FA 10:1

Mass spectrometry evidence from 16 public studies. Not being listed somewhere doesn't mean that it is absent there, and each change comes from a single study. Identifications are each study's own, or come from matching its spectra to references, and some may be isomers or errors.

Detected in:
blood plasma (Homo sapiens) | 7 studies
blood serum (Homo sapiens) | 4 studies
blood serum (Mus musculus) | 3 studies
blood serum (Homo sapiens with Plasmodium falciparum) | 1 study
urine (Homo sapiens) | 1 study
heart (Mus musculus) | 1 study
cecal contents (Mus musculus) | 1 study
colon mucosa (Mus musculus) | 1 study
blood plasma (Rattus norvegicus) | 1 study

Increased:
serum of male student race walkers | immediately after race walking vs before exercise | 1.8-fold (n=19)

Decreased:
blood plasma of healthy adults with overweight or obesity | low-dose glucagon infusion 4 h vs before infusion | 1.8-fold (n=11)
blood plasma of healthy adults with overweight or obesity | high-dose glucagon infusion 4 h vs before infusion | 2.8-fold (n=10)